Zcchc9 (Zinc finger CCHC-type containing 9), Rattus norvegicus

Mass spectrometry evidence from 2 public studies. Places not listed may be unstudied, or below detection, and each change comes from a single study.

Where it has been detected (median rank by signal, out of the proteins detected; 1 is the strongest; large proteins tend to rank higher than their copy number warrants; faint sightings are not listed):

- INS-1E cells — no. 2400 of 10000 (1 study)

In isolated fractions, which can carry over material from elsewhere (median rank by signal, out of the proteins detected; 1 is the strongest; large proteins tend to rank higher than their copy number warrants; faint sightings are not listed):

- INS-1E cells, nucleus — no. 570 of 9300 (1 study)
- INS-1E cells, membranes — no. 2400 of 9300 (1 study)

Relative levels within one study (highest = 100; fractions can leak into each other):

- fractions of INS-1E cells: nucleus 100, whole 10, membranes 8, cytoplasm 2

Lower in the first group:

- thapsigargin 200 nM (16 h) vs untreated — rat INS-1E insulinoma cells — 2.5x (n=2)
- thapsigargin 200 nM (24 h) vs untreated — rat INS-1E insulinoma cells — 2.3x (n=2)

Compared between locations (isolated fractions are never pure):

- cytoplasm vs total lysate — Rattus norvegicus INS-1E cells — 6.2x lower (n=3)
- nucleus vs total lysate — Rattus norvegicus INS-1E cells — 9.3x higher (n=3)